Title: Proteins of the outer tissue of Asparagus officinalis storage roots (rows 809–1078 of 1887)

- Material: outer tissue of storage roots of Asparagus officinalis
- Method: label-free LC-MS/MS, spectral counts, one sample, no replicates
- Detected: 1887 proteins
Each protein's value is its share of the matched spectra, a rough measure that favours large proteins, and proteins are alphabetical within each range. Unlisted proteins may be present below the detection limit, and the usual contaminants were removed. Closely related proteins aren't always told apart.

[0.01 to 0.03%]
uncharacterized protein LOC109827032 (1150668503); far upstream element-binding protein 1-like isoform X1 (1150668854); obtusifoliol 14-alpha demethylase (1150669044); 14 kDa zinc-binding protein-like (1150669127); probable pyridoxal 5'-phosphate synthase subunit PDX1 (1150670010); auxin transport protein BIG (1150670357); polygalacturonase inhibitor-like (1150670770); delta-aminolevulinic acid dehydratase, chloroplastic-like (1150673283); zingipain-2-like (1150674524); cytochrome P450 71A1-like (1150674855); eukaryotic translation initiation factor 5-like (1150674901); threonine synthase, chloroplastic-like (1150674903); eukaryotic translation initiation factor-like (1150675721); prefoldin subunit 1 (1150675761); proton pump-interactor 1 (1150676221).
DEAD-box ATP-dependent RNA helicase 38-like (1150676799); heat shock factor-binding protein 1-like (1150676993); 60S ribosomal protein L37-3-like (1150677420); probable methyltransferase PMT3 (1150677485); malate dehydrogenase, cytoplasmic-like (1150677564); uncharacterized protein LOC109820829 (1150677961); uncharacterized protein LOC109822083 (1150678332); eukaryotic translation initiation factor 3 subunit L (1150678765); mediator of RNA polymerase II transcription subunit 36a-like (1150678851); tyrosine--tRNA ligase 1, cytoplasmic (1150679000); syntaxin-71-like (1150679715); asparagine synthetase [glutamine-hydrolyzing] 2 (1150679877); embryo-specific protein ATS3B-like (1150680192); uncharacterized protein LOC109828852 (1150680398); phospholipase D alpha 1 (1150680406).
1-deoxy-D-xylulose 5-phosphate reductoisomerase, chloroplastic (1150680798); uncharacterized protein LOC109829010 (1150680863); uncharacterized protein LOC109829145 (1150681330); uncharacterized protein LOC109829243 isoform X1 (1150681623); ervatamin-B-like (1150681916); cytosolic enolase 3 (1150682512); mitochondrial import inner membrane translocase subunit Tim9 (1150682675); uncharacterized protein LOC109829869 (1150682715); histone H2B.11-like (1150682802); 60S ribosomal protein L17 (1150683403); flavonoid 3',5'-methyltransferase-like (1150683411); ACT domain-containing protein ACR12 (1150684202); copper transport protein ATX1-like (1150684238); HVA22-like protein e (1150684730); uncharacterized protein LOC109830654 (1150684856).
uncharacterized protein LOC109830679 (1150684949); peroxiredoxin-2E-1, chloroplastic (1150685425); protein RETICULATA-RELATED 3, chloroplastic-like, partial (1150685724); serine hydroxymethyltransferase 4-like (1150686491); protein SAD1/UNC-84 domain protein 2-like (1150686616); acyl-CoA-binding domain-containing protein 4-like (1150687308); 40S ribosomal protein S21-like (1150687336); protein CURVATURE THYLAKOID 1D, chloroplastic-like (1150689645); chorismate synthase, chloroplastic-like (1150689653); DNA ligase 1-like (1150689930); short-chain type dehydrogenase/reductase-like (1150690052); uncharacterized protein LOC109832976 (1150690130); probable ribose-5-phosphate isomerase 3, chloroplastic (1150690202); pyruvate kinase isozyme A, chloroplastic (1150690249); reticulon-like protein B8 (1150690346).
tubulin beta chain (1150690433); U1 small nuclear ribonucleoprotein 70 kDa (1150690483); xylulose kinase (1150690628); hemoglobin-2-like (1150690824); glycylpeptide N-tetradecanoyltransferase 1 (1150691311); ADP,ATP carrier protein 1, mitochondrial-like (1150691491); putative 3,4-dihydroxy-2-butanone kinase isoform X1 (1150691688); glucan endo-1,3-beta-glucosidase 3-like (1150692426); probable inactive receptor kinase At1g48480 (1150692448); DNA ligase 1-like (1150692721); crocetin glucosyltransferase, chloroplastic-like (1150692797); 14-3-3 protein 7-like (1150692998); phospho-2-dehydro-3-deoxyheptonate aldolase 1, chloroplastic (1150693034); proline--tRNA ligase (1150693150); lamin-like protein (1150693338).
60S ribosomal protein L37a-1 (1150693393); brefeldin A-inhibited guanine nucleotide-exchange protein 5 isoform X1 (1150693815); glutathione reductase, chloroplastic (1150694480); flowering locus K homology domain-like (1150695103); 20 kDa chaperonin, chloroplastic-like (1150695119); glycine-rich RNA-binding protein 7-like (1150695731); cyanate hydratase (1150697993); aldose 1-epimerase (1150698495); putative quinone-oxidoreductase homolog, chloroplastic (1150698529); IAA-amino acid hydrolase ILR1-like 7 (1150699127); luminal-binding protein 5 (1150699208); tubulin beta-2 chain-like (1150699538); 26S proteasome non-ATPase regulatory subunit 13 homolog B (1150699635); 2-oxoglutarate-dependent dioxygenase AOP2-like (1150700017); tubulin beta chain-like (1150700019).
probable glutathione S-transferase (1150700069); mitochondrial import receptor subunit TOM20-like (1150700499); glutamate-1-semialdehyde 2,1-aminomutase, chloroplastic-like (1150700603); ankyrin repeat domain-containing protein 2A-like (1150700827); 3-hydroxyisobutyryl-CoA hydrolase 1-like (1150700970); UMP-CMP kinase 3-like (1150701038); 26S proteasome non-ATPase regulatory subunit 4 homolog (1150701764); uncharacterized protein LOC109837721 (1150701766); uncharacterized protein LOC109837775 (1150701905); protein transport protein SEC23-like (1150703705); AP-4 complex subunit epsilon (1150704349); bifunctional aspartate aminotransferase and glutamate/aspartate-prephenate aminotransferase isoform X1 (1150705641); endo-1,3 (1150705875); uncharacterized protein LOC109839921 (1150706494); heat shock protein 81-1 isoform X2 (1150707031).
ATP-dependent 6-phosphofructokinase 2-like (1150707210); heat shock factor-binding protein 1-like (1150707480); expansin-A2-like (1150708317); dolichyl-diphosphooligosaccharide--protein glycosyltransferase subunit STT3A (1150708365); glucan endo-1,3-beta-glucosidase 13-like isoform X1 (1150708457); aldehyde dehydrogenase 22A1 (1150708750); protein transport protein SEC13 homolog B-like (1150709125); uncharacterized protein At1g03900 (1150709137); uncharacterized protein At1g32220, chloroplastic-like isoform X3 (1150709605); ESCRT-related protein CHMP1B (1150709907); chorismate mutase 2-like (1150710220); calcium-transporting ATPase 8, plasma membrane-type-like (1150710548); calcium-transporting ATPase 1, endoplasmic reticulum-type-like (1150710828); protein transport protein SEC31 homolog B-like (1150710840); DNA damage-inducible protein 1 (1150711033).
subtilisin-like protease SBT1.7 (1150711141); probable 3-hydroxyisobutyrate dehydrogenase-like 1, mitochondrial (1150712230); mitochondrial import receptor subunit TOM40-1-like (1150712957); acetylornithine aminotransferase, mitochondrial-like (1150713207); subtilisin-like protease SBT1.2 (1150714274); adenylate kinase 4-like (1150714388); indole-3-glycerol phosphate synthase, chloroplastic-like (1150714700); long chain acyl-CoA synthetase 8 (1150714738); thioredoxin-like protein Clot (1150714856); uncharacterized protein At2g17340-like (1150715114); uncharacterized protein At2g39795, mitochondrial-like (1150715168); delta-1-pyrroline-5-carboxylate synthase-like isoform X2 (1150715216); cysteine proteinase inhibitor 12-like isoform X2 (1150715283); uncharacterized protein C24B11.05 (1150715426); cytochrome c oxidase subunit 5C (1150715455).
phospholipase D alpha 1-like (1150715893); serine carboxypeptidase II-2 (1150715952); serine carboxypeptidase II-2-like (1150715977); prostaglandin reductase-3 (1150716190); protein EXPORTIN 1A (1150716240); acetyl-CoA acetyltransferase, cytosolic 1-like (1150716276); importin subunit beta-1-like (1150716393); KH domain-containing protein HEN4-like (1150716404); bifunctional cystathionine gamma-lyase/cysteine synthase-like isoform X1 (1150716618); serine hydroxymethyltransferase 3, chloroplastic-like (1150716638); RGG repeats nuclear RNA binding protein A-like (1150716900); 14-3-3-like protein (1150717250); peroxidase 30-like (1150718174); uncharacterized protein LOC109845059 (1150718515); superoxide dismutase (1150718924).
ATP synthase subunit d, mitochondrial-like (1150718934); 40S ribosomal protein S24-1-like (1150719077); ubiquitin carboxyl-terminal hydrolase 14-like (1150719117); uncharacterized protein At2g34160-like (1150719165); ras-related protein RABB1c-like (1150719183); eukaryotic translation initiation factor 3 subunit K (1150719248); tubulin alpha-3 chain (1150719592); 187-kDa microtubule-associated protein AIR9 (1150721026); oxysterol-binding protein-related protein 3C-like (1150721607); peptidyl-prolyl cis-trans isomerase CYP22, partial (1150722648); phosphoinositide phospholipase C 4-like (1150723069); 3-dehydroquinate synthase, chloroplastic (1150723308); uncharacterized protein LOC109847828, partial (1150723735); acetylornithine aminotransferase, mitochondrial-like (1150724081); NADH dehydrogenase [ubiquinone] iron-sulfur protein 8-A, mitochondrial (1150724122).
clathrin interactor EPSIN 2 (1150724373); ATP-citrate synthase beta chain protein 1 (1150724640); polyadenylate-binding protein RBP45-like (1150724709); actin-depolymerizing factor 7-like isoform X1 (1150724715); ubiquitin domain-containing protein DSK2b-like (1150724854); lon protease homolog, mitochondrial-like (1150724858); neutral ceramidase-like (1150725076); transmembrane 9 superfamily member 3 (1150725180); H/ACA ribonucleoprotein complex subunit 4-like (1150725299); NADH dehydrogenase [ubiquinone] 1 alpha subcomplex subunit 8-B-like (1150725447); serine/threonine-protein phosphatase PP2A catalytic subunit (1150725567); aspartic proteinase-like (1150725652); nitrogen regulatory protein P-II homolog (1150725676); PITH domain-containing protein At3g04780 (1150725846); tubulin beta-1 chain (1150726041).
probable ureidoglycolate hydrolase (1150726330); omega-amidase, chloroplastic (1150726432); uncharacterized protein LOC109848808 isoform X1 (1150726474); syntaxin-52-like isoform X1 (1150726536); NPL4-like protein 2 (1150726854); uncharacterized protein LOC109848965 (1150726951); translocase of chloroplast 159, chloroplastic-like (1150726997); chorismate mutase 1, chloroplastic-like (1150727003); protein EARLY RESPONSIVE TO DEHYDRATION 15 (1150727070); protein CYPRO4-like (1150727209); 40S ribosomal protein S26-1-like (1150727285); RNA-binding KH domain-containing protein RCF3-like isoform X1 (1150727576); coatomer subunit alpha-1-like (1150727742); ubiquitin receptor RAD23d-like (1150727790); multiple organellar RNA editing factor 3, mitochondrial-like (1150728060).
sucrose synthase 4 (1150728673); transmembrane emp24 domain-containing protein p24beta3 (1150729309); cell wall protein IFF6-like isoform X1 (1150730640); ubiquitin-activating enzyme E1 2-like (1150730727); protein TIC110, chloroplastic isoform X1 (1150730748); 2'-deoxymugineic-acid 2'-dioxygenase-like (1150731679); importin-5-like (1150731789); DExH-box ATP-dependent RNA helicase DExH12-like (1150732076); BAG family molecular chaperone regulator 7 (1150732156); UDP-D-apiose/UDP-D-xylose synthase 2-like (1150732341); DEAD-box ATP-dependent RNA helicase 37-like (1150732345); vacuolar-sorting receptor 1-like (1150732581); NADP-dependent glyceraldehyde-3-phosphate dehydrogenase (1150732878); probable proteasome inhibitor isoform X1 (1150732883); translationally-controlled tumor protein homolog isoform X1 (1150733132).
serine/arginine-rich-splicing factor SR34-like isoform X1 (1150733180); molybdate-anion transporter-like (1150733213); probable 6-phosphogluconolactonase 4, chloroplastic (1150733241); uncharacterized protein LOC109851579 (1150733288); malate dehydrogenase, chloroplastic-like (1150733644); vesicle-associated protein 1-3-like (1150733851); ras-related protein RABH1b (1150734064); uncharacterized protein LOC109819686 (1150734232); dnaJ protein ERDJ3B-like (1150734248); ras-related protein RABE1c (1150734499); calreticulin-like (1150734657); 12-oxophytodienoate reductase 7 (1150734677); protein disulfide isomerase-like 2-3 (1150734901); cytochrome P450 98A2 (1150734984); proteasome subunit alpha type-7-like (1150735099).
probable cellulose synthase A catalytic subunit 8 (1150735339); eukaryotic translation initiation factor 3 subunit F-like (1150735660); putative D-cysteine desulfhydrase 1, mitochondrial (1150736034); ruvB-like protein 1 (1150736072); 40S ribosomal protein S3a (1150736143); nucleosome assembly protein 1 (1150736208); heat shock 70 kDa protein 8 (1150736297); probable 2-oxoglutarate-dependent dioxygenase AOP1.2 (1150737372); pyrophosphate--fructose 6-phosphate 1-phosphotransferase subunit beta 1, partial (1150737422); peroxidase 50-like, partial (1150737680); uncharacterized protein LOC109821105 (1150737734); polyadenylate-binding protein 2-like (1150738028); 60S ribosomal protein L17-like (1150738763); protein FATTY ACID EXPORT 3, chloroplastic (1150739011); trithorax group protein osa-like (1150739148).
uncharacterized protein LOC109822150 (1150739541); dihydrolipoyllysine-residue acetyltransferase component 1 of pyruvate dehydrogenase complex, mitochondrial (1150739712); probable 3-hydroxyisobutyrate dehydrogenase, mitochondrial (1150739741); 40S ribosomal protein S7-like (1150739818); cysteine proteinase inhibitor 1-like (1150740690); AP-1 complex subunit gamma-2-like (1150741054); callose synthase 10-like (1150741252); uncharacterized oxidoreductase At4g09670-like (1150742406); RNA-binding protein 12-like (1150742460); GEM-like protein 5 (1150742478); ubiquitin carboxyl-terminal hydrolase FAM188A (1150742780); probable V-type proton ATPase subunit H (1150743008); serine--tRNA ligase (1150743062); serine/threonine-protein kinase SAPK7-like (1150743170); splicing factor 3B subunit 3-like (1150744636).
cytochrome c (1150744878); dynamin-related protein 1E-like (1150746278); protein transport protein Sec24-like At4g32640 (1150746356); dolichyl-diphosphooligosaccharide--protein glycosyltransferase subunit 2-like (1150746481); pre-mRNA-processing factor 19 (1150746532); probable ADP-ribosylation factor GTPase-activating protein AGD8 (1150747069); NADH dehydrogenase [ubiquinone] 1 beta subcomplex subunit 10-B-like (1150747350); glutamine--tRNA ligase (1150747588); trans-resveratrol di-O-methyltransferase-like (1150747884); 60S ribosomal protein L10a-like (1150748198); (+)-neomenthol dehydrogenase-like isoform X3 (1150748297); polygalacturonase non-catalytic subunit AroGP2-like (1150748850); secretory carrier-associated membrane protein 4-like (1150749228); uncharacterized protein LOC109826193 (1150749287); 60S ribosomal protein L36-3-like (1150750232).